## TurboID-IRAP proximity labelling with and without biotin in mouse MuTuDC dendritic cells after yeast uptake

Insulin-regulated aminopeptidase (IRAP) marks an endosomal compartment in dendritic cells where peptides are trimmed for loading onto MHC class I during cross-presentation. A MuTuDC line, which resembles mouse type 1 conventional dendritic cells, was made to express IRAP fused to the TurboID biotin ligase, which tags proteins near the bait when biotin is supplied. After the cells had taken up yeast, biotinylated proteins were captured on streptavidin, and pull-downs from cells given biotin were compared with pull-downs from cells given none.

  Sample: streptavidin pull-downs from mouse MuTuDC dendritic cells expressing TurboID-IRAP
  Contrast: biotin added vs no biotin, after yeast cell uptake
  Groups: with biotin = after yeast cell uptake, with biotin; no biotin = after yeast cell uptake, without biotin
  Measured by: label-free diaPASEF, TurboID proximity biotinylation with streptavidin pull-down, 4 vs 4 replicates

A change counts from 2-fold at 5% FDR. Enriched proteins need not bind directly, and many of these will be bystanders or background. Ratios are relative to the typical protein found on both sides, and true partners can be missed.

Of 1333 proteins tested, 152 were enriched.

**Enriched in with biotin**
  B2m (Beta-2-microglobulin) | 63x, 4/4 agree, q=0.0002
  Col4a2 (Collagen alpha-2(IV) chain) | 33x, 4/4 agree, q=4e-06
  Cnpy3 (Protein canopy homolog 3) | 33x, 4/4 agree, q=4e-06
  Fcrla (Fc receptor-like A) | 22x, 4/4 agree, q=8e-06
  Tgfb1 (Transforming growth factor beta-1 proprotein) | 18x, 4/4 agree, q=9e-06
  Uggt1 (UDP-glucose:glycoprotein glucosyltransferase 1) | 16x, 4/4 agree, q=8e-06
  Hsp90b1 (Endoplasmin) | 15x, 4/4 agree, q=6e-06
  Pdia4 (Protein disulfide-isomerase A4) | 13x, 4/4 agree, q=0.0005
  Tlr12 (Toll-like receptor 12) | 13x, 4/4 agree, q=0.0006
  Mia3 (Transport and Golgi organization protein 1 homolog) | 12x, 4/4 agree, q=4e-05
  Tmtc3 (Protein O-mannosyl-transferase TMTC3) | 12x, 4/4 agree, q=0.0005
  Itgb2 (Integrin beta-2) | 11x, 4/4 agree, q=0.001
  Prdx4 (Peroxiredoxin-4) | 11x, 4/4 agree, q=0.002
  Nucb1 (Nucleobindin-1) | 9.9x, 4/4 agree, q=1e-05
  Itgb1 (Integrin beta-1) | 9.3x, 4/4 agree, q=0.0002
  P4hb (Protein disulfide-isomerase) | 9.1x, 4/4 agree, q=0.0002
  Iap (IgE-binding protein) | 7.7x, 4/4 agree, q=0.0005
  Pdia3 (Protein disulfide-isomerase A3) | 7.7x, 4/4 agree, q=0.0003
  Cst3 (Cystatin-C) | 7.5x, 4/4 agree, q=0.003
  H2-Eb1 (H-2 class II histocompatibility antigen, I-A beta chain) | 7.4x, 4/4 agree, q=0.0005
  Sun2 (SUN domain-containing protein 2) | 7.3x, 4/4 agree, q=0.006
  Tapbp (Tapasin) | 7.2x, 4/4 agree, q=0.0006
  Hyou1 (Hypoxia up-regulated protein 1) | 7.2x, 4/4 agree, q=0.0001
  Itgax (Integrin alpha-X) | 7x, 4/4 agree, q=0.0003
  Hspa5 (Endoplasmic reticulum chaperone BiP) | 6.6x, 4/4 agree, q=0.0002
  Cd74 (H-2 class II histocompatibility antigen gamma chain) | 6.4x, 4/4 agree, q=0.04
  Pdia6 (Protein disulfide-isomerase A6) | 6x, 4/4 agree, q=0.0002
  P4ha1 (Prolyl 4-hydroxylase subunit alpha-1) | 5.8x, 4/4 agree, q=0.002
  H2-Ab1 (H-2 class II histocompatibility antigen, A beta chain) | 5.5x, 4/4 agree, q=0.002
  Calr (Calreticulin) | 5.1x, 4/4 agree, q=0.006
  Colgalt1 (Procollagen galactosyltransferase 1) | 4.9x, 4/4 agree, q=0.002
  Gns (N-acetylglucosamine-6-sulfatase) | 4x, 4/4 agree, q=0.02
  Erlin1 (Erlin-1) | 3.7x, 4/4 agree, q=0.002
  Myo6 (Unconventional myosin-VI) | 3.6x, 4/4 agree, q=0.01
  Hcls1 (Hematopoietic lineage cell-specific protein) | 3.4x, 4/4 agree, q=0.03
  Shtn1 (Shootin-1) | 3.2x, 4/4 agree, q=0.002
  Erlin2 (Erlin-2) | 3.2x, 4/4 agree, q=0.008
  Dnaja1 (DnaJ homolog subfamily A member 1) | 3.1x, 4/4 agree, q=0.01
  Gspt1 (Eukaryotic peptide chain release factor GTP-binding subunit ERF3A) | 3.1x, 4/4 agree, q=0.02
  Marcks (Myristoylated alanine-rich C-kinase substrate) | 3x, 4/4 agree, q=0.03
  Stim2 (Stromal interaction molecule 2) | 2.9x, 4/4 agree, q=0.04
  Inpp5d (Phosphatidylinositol 3,4,5-trisphosphate 5-phosphatase 1) | 2.9x, 4/4 agree, q=0.003
  H2-D1 (H-2 class I histocompatibility antigen, D-B alpha chain) | 2.7x, 4/4 agree, q=0.01
  Aars1 (Alanine--tRNA ligase, cytoplasmic) | 2.7x, 4/4 agree, q=0.03
  Erap1 (Endoplasmic reticulum aminopeptidase 1) | 2.6x, 4/4 agree, q=0.04
  Srprb (Signal recognition particle receptor subunit beta) | 2.6x, 4/4 agree, q=0.03
  Nudc (Nuclear migration protein nudC) | 2.6x, 4/4 agree, q=0.02
  Coro1a (Coronin-1A) | 2.5x, 4/4 agree, q=0.02
  Tfrc (Transferrin receptor protein 1) | 2.4x, 4/4 agree, q=0.04
  H2-Q8 (H-2 class I histocompatibility antigen, Q8 alpha chain) | 2.3x, 4/4 agree, q=0.03
  Emd (Emerin) | 2.3x, 4/4 agree, q=0.04
  Sgpl1 (Sphingosine-1-phosphate lyase 1) | 2.3x, 4/4 agree, q=0.04
  Rpap3 (RNA polymerase II-associated protein 3) | 2.1x, 4/4 agree, q=0.05
  Chmp4b (Charged multivesicular body protein 4b) | 2.1x, 4/4 agree, q=0.03
  Sec22b (Vesicle-trafficking protein SEC22b) | 2x, 4/4 agree, q=0.03

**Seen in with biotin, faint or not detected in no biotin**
  Creld2 (Protein disulfide isomerase Creld2) | 4/4 replicates
  Sipa1 (Signal-induced proliferation-associated protein 1) | 4/4 replicates
  Ttc17 (Tetratricopeptide repeat protein 17) | 4/4 replicates
  Os9 (Protein OS-9) | 4/4 replicates
  Psap (Prosaposin) | 4/4 replicates
  Man2b1 (Lysosomal alpha-mannosidase) | 4/4 replicates
  Itpr3 (Inositol 1,4,5-trisphosphate-gated calcium channel ITPR3) | 4/4 replicates
  Napsa (Napsin-A) | 4/4 replicates
  Crybg3 (Beta/gamma crystallin domain-containing protein 3) | 4/4 replicates
  Col4a1 (Collagen alpha-1(IV) chain) | 4/4 replicates
  Poglut2 (Protein O-glucosyltransferase 2) | 4/4 replicates
  Nenf (Neudesin) | 4/4 replicates
  Selenof (Selenoprotein F) | 4/4 replicates
  Poglut1 (Protein O-glucosyltransferase 1) | 4/4 replicates
  Erp29 (Endoplasmic reticulum resident protein 29) | 4/4 replicates
  Ganab (Neutral alpha-glucosidase AB) | 4/4 replicates
  Ero1b (ERO1-like protein beta) | 4/4 replicates
  Manf (Mesencephalic astrocyte-derived neurotrophic factor) | 4/4 replicates
  Lilrb4a (Leukocyte immunoglobulin-like receptor subfamily B member 4A) | 4/4 replicates
  Mmp9 (Matrix metalloproteinase-9) | 4/4 replicates
  Coasy (Bifunctional coenzyme A synthase) | 4/4 replicates
  Pla2g12a (Group XIIA secretory phospholipase A2) | 4/4 replicates
  Nucb2 (Nucleobindin-2) | 4/4 replicates
  Cfp (Properdin) | 4/4 replicates
  Erlec1 (Endoplasmic reticulum lectin 1) | 4/4 replicates
  Plod3 (Multifunctional procollagen lysine hydroxylase and glycosyltransferase LH3) | 4/4 replicates
  Txndc5 (Thioredoxin domain-containing protein 5) | 4/4 replicates
  Suco (SUN domain-containing ossification factor) | 4/4 replicates
  C1qc (Complement C1q subcomponent subunit C) | 4/4 replicates
  Agfg1 (Arf-GAP domain and FG repeat-containing protein 1) | 4/4 replicates
  Lrrc32 (Transforming growth factor beta activator LRRC32) | 4/4 replicates
  Sumf1 (Formylglycine-generating enzyme) | 4/4 replicates
  Ptgs1 (Prostaglandin G/H synthase 1) | 4/4 replicates
  Galns (N-acetylgalactosamine-6-sulfatase) | 4/4 replicates
  Lamc1 (Laminin subunit gamma-1) | 4/4 replicates
  P3h2 (Prolyl 3-hydroxylase 2) | 4/4 replicates
  Il4i1 (L-amino-acid oxidase) | 4/4 replicates
  Nomo1 (BOS complex subunit NOMO1) | 4/4 replicates
  Sil1 (Nucleotide exchange factor SIL1) | 4/4 replicates
  Prkaca (cAMP-dependent protein kinase catalytic subunit alpha) | 4/4 replicates
  Ctss (Cathepsin S) | 4/4 replicates
  Bcap29 (B-cell receptor-associated protein 29) | 4/4 replicates
  Gnas (Guanine nucleotide-binding protein G(s) subunit alpha isoforms XLas) | 4/4 replicates
  Ugt1a7 (UDP-glucuronosyltransferase 1A7) | 4/4 replicates
  Galnt7 (N-acetylgalactosaminyltransferase 7) | 4/4 replicates
  Pbxip1 (Pre-B-cell leukemia transcription factor-interacting protein 1) | 4/4 replicates
  Bcap31 (B-cell receptor-associated protein 31) | 4/4 replicates
  Plbd2 (Putative phospholipase B-like 2) | 4/4 replicates
  Edem3 (ER degradation-enhancing alpha-mannosidase-like protein 3) | 4/4 replicates
  Irgm1 (Immunity-related GTPase family M protein 1) | 4/4 replicates
  Timd4 (T-cell immunoglobulin and mucin domain-containing protein 4) | 4/4 replicates
  Itga2b (Integrin alpha-IIb) | 4/4 replicates
  Adam17 (Disintegrin and metalloproteinase domain-containing protein 17) | 4/4 replicates
  Lgals3bp (Galectin-3-binding protein) | 4/4 replicates
  Tlr9 (Toll-like receptor 9) | 4/4 replicates
  Txndc12 (Thioredoxin domain-containing protein 12) | 4/4 replicates
  Lpl (Lipoprotein lipase) | 4/4 replicates
  Fgfr1 (Fibroblast growth factor receptor 1) | 4/4 replicates
  Itgal (Integrin alpha-L) | 4/4 replicates
  Man2a1 (Alpha-mannosidase 2) | 4/4 replicates
  Spcs2 (Signal peptidase complex subunit 2) | 4/4 replicates
  Cd72 (B-cell differentiation antigen CD72) | 4/4 replicates
  Sema4a (Semaphorin-4A) | 4/4 replicates
  Grk2 (Beta-adrenergic receptor kinase 1) | 4/4 replicates
  Clptm1 (Putative lipid scramblase CLPTM1) | 4/4 replicates
  Eif4g2 (Eukaryotic translation initiation factor 4 gamma 2) | 4/4 replicates
  Entpd5 (Ectonucleoside triphosphate diphosphohydrolase 5) | 4/4 replicates
  Cnpy2 (Protein canopy homolog 2) | 4/4 replicates
  Lrp5 (Low-density lipoprotein receptor-related protein 5) | 4/4 replicates
  Pgrmc2 (Membrane-associated progesterone receptor component 2) | 4/4 replicates
  Ctsc (Dipeptidyl peptidase 1) | 4/4 replicates
  M6pr (Cation-dependent mannose-6-phosphate receptor) | 4/4 replicates
  Uck2 (Uridine-cytidine kinase 2) | 4/4 replicates
  Rcn2 (Reticulocalbin-2) | 4/4 replicates
  Ergic3 (Endoplasmic reticulum-Golgi intermediate compartment protein 3) | 4/4 replicates
  Glipr1 (Glioma pathogenesis-related protein 1) | 4/4 replicates
  C1qa (Complement C1q subcomponent subunit A) | 4/4 replicates
  Sirt2 (NAD-dependent protein deacetylase sirtuin-2) | 4/4 replicates
  Tor1a (Torsin-1A) | 4/4 replicates
  Rps19 (Small ribosomal subunit protein eS19) | 4/4 replicates
  Prkar2b (cAMP-dependent protein kinase type II-beta regulatory subunit) | 4/4 replicates
  Emc1 (ER membrane protein complex subunit 1) | 4/4 replicates
  Adam10 (Disintegrin and metalloproteinase domain-containing protein 10) | 4/4 replicates
  B4galnt1 (Beta-1,4 N-acetylgalactosaminyltransferase 1) | 4/4 replicates
  Pold1 (DNA polymerase delta catalytic subunit) | 4/4 replicates
  Gusb (Beta-glucuronidase) | 4/4 replicates
  Grn (Progranulin) | 4/4 replicates
  Gga1 (ADP-ribosylation factor-binding protein GGA1) | 4/4 replicates
  Rab30 (Ras-related protein Rab-30) | 4/4 replicates
  Nup210 (Nuclear pore membrane glycoprotein 210) | 4/4 replicates
  Pdxdc1 (Pyridoxal-dependent decarboxylase domain-containing protein 1) | 4/4 replicates
  Unc93b1 (Protein unc-93 homolog B1) | 4/4 replicates
  Ngly1 (Peptide-N(4)-(N-acetyl-beta-glucosaminyl)asparagine amidase) | 4/4 replicates
  Ikzf1 (DNA-binding protein Ikaros) | 4/4 replicates
  Pum1 (Pumilio homolog 1) | 4/4 replicates
  H6pd (GDH/6PGL endoplasmic bifunctional protein) | 4/4 replicates
  St8sia4 (CMP-N-acetylneuraminate-poly-alpha-2,8-sialyltransferase) | 4/4 replicates

This comparison separates proteins labelled by the IRAP fusion from background binding to the beads, so it reports labelling specificity and not a change in amount within the cell. The most enriched proteins are largely luminal and secretory-pathway components: ER chaperones and folding enzymes such as endoplasmin, BiP, UGGT1 and several protein disulfide-isomerases, together with the MHC class I light chain beta-2-microglobulin and the loading factor tapasin, and MHC class II chains with the invariant chain Cd74. Integrins, lysosomal proteins such as prosaposin and napsin-A, and Toll-like receptor 12 also appear, in keeping with a compartment that connects the secretory and endocytic routes.